CHLRE_02g118950v5 Small ribosomal subunit protein uS17c, Chlamydomonas reinhardtii

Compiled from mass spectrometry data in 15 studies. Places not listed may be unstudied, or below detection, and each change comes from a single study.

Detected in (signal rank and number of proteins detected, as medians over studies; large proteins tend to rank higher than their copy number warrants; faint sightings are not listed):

- cultured cells [rank 630 of 2600 (12 studies, middle half 470 to 710)]

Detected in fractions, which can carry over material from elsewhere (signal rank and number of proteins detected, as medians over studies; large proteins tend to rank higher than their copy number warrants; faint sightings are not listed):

- culture medium [rank 64 of 450 (1 study)]
- cultured cells, thylakoids [rank 380 of 2200 (1 study)]

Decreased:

- very low CO2 (24 h) vs high CO2, in wild type, in Chlamydomonas reinhardtii CC-4349 cells grown photoautotrophically: 1.6-fold (n=6)

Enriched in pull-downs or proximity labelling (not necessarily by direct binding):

- uL5c-HA pull-down vs untagged control, both at 25 °C, in anti-HA pull-downs of plastid ribosomes (uL5c-HA) from Chlamydomonas reinhardtii CC-1690 cells vs anti-HA pull-downs from Chlamydomonas reinhardtii CC-1690 cells without HA-tagged protein: 8.8-fold (n=3)